XP_020954894.1 (myosin-6 isoform X2) in Sus scrofa

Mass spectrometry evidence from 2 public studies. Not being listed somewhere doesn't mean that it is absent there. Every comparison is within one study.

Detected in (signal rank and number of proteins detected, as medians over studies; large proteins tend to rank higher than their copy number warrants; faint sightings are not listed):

  skeletal muscle (thigh); #53 of 1700 (1 study)
  skeletal muscle (upper arm); #73 of 1600 (1 study)
  skeletal muscle; #140 of 1800 (2 studies, 48 to 240)
  triceps brachii muscle; #130 of 950 (1 study)
  biceps femoris muscle; #130 of 910 (1 study)
  heart; #360 of 900 (1 study)

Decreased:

  skeletal muscle of domestic pigs; DMD exon 52 deletion vs wild type, younger than 1 week: 2.4-fold (n=4)